== Proteins co-purifying with Strep-HA-tagged YAP1 versus tagged GFP in human HEK293 T-REx cells ==

Human HEK293 T-REx Flp-In cells carrying a single tetracycline-inducible copy of Strep-HA-tagged YAP1 were induced, lysed, and the tagged protein was captured on Strep-Tactin beads. Pull-downs of tagged GFP from the same cell system show which proteins bind the beads or tag nonspecifically. YAP1 is a transcriptional co-activator controlled by the Hippo pathway. When LATS1/2 kinases phosphorylate YAP1, it gains 14-3-3 binding sites that hold it in the cytoplasm away from its TEAD partners in the nucleus.

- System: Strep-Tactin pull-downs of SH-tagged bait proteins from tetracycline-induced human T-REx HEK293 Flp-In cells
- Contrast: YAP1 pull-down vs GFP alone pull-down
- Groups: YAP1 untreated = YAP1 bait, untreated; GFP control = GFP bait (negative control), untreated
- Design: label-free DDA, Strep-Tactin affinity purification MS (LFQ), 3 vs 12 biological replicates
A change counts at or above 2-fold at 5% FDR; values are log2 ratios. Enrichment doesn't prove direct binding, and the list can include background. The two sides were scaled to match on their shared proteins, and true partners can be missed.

Of 355 proteins tested, 89 were enriched.

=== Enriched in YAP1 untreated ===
- YWHAE [+8.2]
- YWHAG [+6.9]
- SLC25A5 [+3.9]
- HSPH1 [+3.5]
- HSPA4 [+3.4]
- PPP1CA/PPP1CC/PPP1CB [+3.4]
- VIM [+3.1]
- HSPA1B/HSPA1A [+3.0]
- RPS4X [+2.9]
- RPS2 [+2.7]
- RPL38 [+2.6]
- RPL10 [+2.4]
- RPL7A [+2.3]
- RPL24 [+2.3]
- HSPA5 [+2.2]
- CCAR2 [+2.1]
- ATAD3A [+2.1]
- HSPA8 [+2.1]
- EPRS1 [+2.0]
- RPL23 [+2.0]
- LSM12 [+1.9]
- PCMT1 [+1.8]
- RPS8 [+1.8]
- H1-4/H1-2/H1-3 [+1.8]
- SNRNP200 [+1.8]
- POLRMT [+1.7]
- PHB2 [+1.6]
- DDX6 [+1.6]
- RPL12 [+1.5]
- TRIM28 [+1.5]
- RPL21 [+1.5]
- DYNC1H1 [+1.4]
- EEF1A1/EEF1A1P5/EEF1A2 [+1.3]
- RPL4 [+1.3]
- DDX21 [+1.2]
- RPS3 [+1.2]
- HAGH [+1.1]
- PABPC1 [+1.1]
- RPS27 [+1.1]
- HNRNPU [+1.1]
- RPL3 [+1.1]
- RPSA [+1.1]
- RPL19 [+1.0]
- ATXN2L [+1.0]
- NUFIP2 [+1.0]
- RPL18 [+1.0]
- TIMM50 [+1.0]
- EIF3C/EIF3CL [+1.0]
- TUBB [+1.0]

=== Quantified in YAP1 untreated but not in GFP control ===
- YAP1 [3/3 replicates]
- YWHAZ [3/3 replicates]
- YWHAB [3/3 replicates]
- YWHAQ [3/3 replicates]
- YWHAH [3/3 replicates]
- AMOTL1 [3/3 replicates]
- PTPN14 [3/3 replicates]
- AMOTL2 [3/3 replicates]
- MPDZ [3/3 replicates]
- PALS1 [3/3 replicates]
- THRAP3 [3/3 replicates]
- RPS11 [3/3 replicates]
- PATJ [3/3 replicates]
- TEAD1 [3/3 replicates]
- RPL17 [3/3 replicates]
- BCLAF1 [3/3 replicates]
- AMOT [3/3 replicates]
- TP53BP2 [3/3 replicates]
- LIN7C/LIN7A [3/3 replicates]
- ERH [3/3 replicates]
- RPL11 [3/3 replicates]
- RPL27A [3/3 replicates]
- LATS1 [3/3 replicates]
- RPL30 [3/3 replicates]
- RPL28 [3/3 replicates]
- SLC25A6 [3/3 replicates]
- RPS23 [3/3 replicates]
- MYO1C [3/3 replicates]
- MYO1B [3/3 replicates]
- RPS24 [3/3 replicates]
- SLC25A3 [3/3 replicates]
- TEAD3 [3/3 replicates]
- RPL14 [3/3 replicates]
- HNRNPD [3/3 replicates]
- PABPC4 [3/3 replicates]
- RPL13A [3/3 replicates]
- NF2 [3/3 replicates]
- MRPS7 [3/3 replicates]
- TEAD4/TEAD2 [3/3 replicates]
- EEF1B2 [3/3 replicates]

The most strongly enriched partners are the 14-3-3 isoforms, along with angiomotins (AMOTL1, AMOTL2), PTPN14 and the apical polarity proteins PALS1, PATJ and MPDZ. 14-3-3 proteins, angiomotins and PTPN14 are known to bind YAP1 and keep it in the cytoplasm or at junctions. Ribosomal proteins and heat shock chaperones are also enriched, but these are common in affinity purifications of an overexpressed bait and may not be specific partners.